CGNL1, Cingulin like 1, Bos taurus

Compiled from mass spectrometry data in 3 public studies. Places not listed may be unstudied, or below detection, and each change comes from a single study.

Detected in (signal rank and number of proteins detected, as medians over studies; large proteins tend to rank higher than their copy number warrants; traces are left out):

testis; rank 1400 of 4400 (1 study)
kidney; rank 2900 of 5200 (1 study)

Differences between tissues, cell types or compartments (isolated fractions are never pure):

endometrium vs oviduct, in Bos taurus decellularized extracellular matrix: 1.8-fold higher (n=10)